## Bcl-2-like protein 2 (Bcl2l2) in Rattus norvegicus [O88996]

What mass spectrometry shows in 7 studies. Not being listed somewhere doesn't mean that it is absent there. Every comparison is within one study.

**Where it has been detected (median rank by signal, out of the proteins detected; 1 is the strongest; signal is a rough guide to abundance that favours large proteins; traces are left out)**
- cerebral cortex  rank 2600 of 3900 (1 study)
- spinal cord  rank 3400 of 6700 (2 studies, 3000 to 3800)
- cerebellum molecular layer  rank 3500 of 5100 (1 study)
- hippocampus  rank 4500 of 8000 (3 studies, 2500 to 6200)